aph (Aminoglycoside 3'-phosphotransferase), Pseudomonas aeruginosa

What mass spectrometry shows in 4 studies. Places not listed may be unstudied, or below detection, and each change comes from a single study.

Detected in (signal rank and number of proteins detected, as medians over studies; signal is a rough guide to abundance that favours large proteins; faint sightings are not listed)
- cultured cells (Pseudomonas aeruginosa with Pseudomonas phage phiKZ)  rank 1900 of 3300 (1 study)
- cultured cells  rank 2000 of 3300 (3 studies, 1800 to 2500)

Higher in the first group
- 24 h carbon starvation (after nitrogen starvation) vs 48 h nitrogen starvation [Pseudomonas aeruginosa UCBPP-PA14 cells in MOPS minimal medium]: 2.5× (n=4)
- nutrient-replete growth vs 48 h nitrogen starvation [Pseudomonas aeruginosa UCBPP-PA14 cells in MOPS minimal medium]: 6× (n=4)